**GGR – Heterodimeric geranylgeranyl pyrophosphate synthase small subunit, chloroplastic, Arabidopsis thaliana**

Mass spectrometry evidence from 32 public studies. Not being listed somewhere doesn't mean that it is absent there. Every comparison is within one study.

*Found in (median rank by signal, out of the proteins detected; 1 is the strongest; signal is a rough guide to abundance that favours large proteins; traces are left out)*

  whole plant	#1800 of 4900 (3 studies, 1100 to 2600)
  seedling	#1900 of 4900 (13 studies, middle half 1500 to 2400)
  leaf	#1600 of 3000 (9 studies, middle half 1200 to 1700)
  shoot	#2100 of 5200 (4 studies, 1700 to 4300)
  rosette	#2300 of 4600 (2 studies, 1800 to 2900)
  leaf epidermis	#2100 of 3700 (1 study)
  leaf epidermis (Arabidopsis thaliana with Fusarium graminearum)	#2300 of 3600 (1 study)
  cell suspension culture	#3100 of 4800 (1 study)

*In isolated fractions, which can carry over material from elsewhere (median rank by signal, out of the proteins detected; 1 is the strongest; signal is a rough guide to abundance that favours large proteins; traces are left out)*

  cell suspension culture, soluble fraction	#1300 of 6000 (1 study)

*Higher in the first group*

  whole seedlings of Arabidopsis thaliana Col-0 grown 3 days in the dark | 72 h white light vs 0 h (etiolated) | 2-fold (n=3)

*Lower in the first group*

  rosette leaves of 7-week-old Arabidopsis thaliana Col-0 plants grown in short days | gnat7 knockout vs wild type | 1.5-fold (n=4)
  Arabidopsis thaliana Col-0 plants | carbon starvation vs control with carbon | 5.1-fold (n=4)
  Arabidopsis thaliana Col-0 plants | nitrogen starvation vs control with nitrogen | 1.7-fold (n=4)
  Arabidopsis thaliana plants | carbon starvation vs control with carbon, in atg5 knockout | 9.3-fold (n=4)
  Arabidopsis thaliana plants | nitrogen starvation vs control with nitrogen, in atg5 knockout | 1.6-fold (n=4); this study has 4 more such comparisons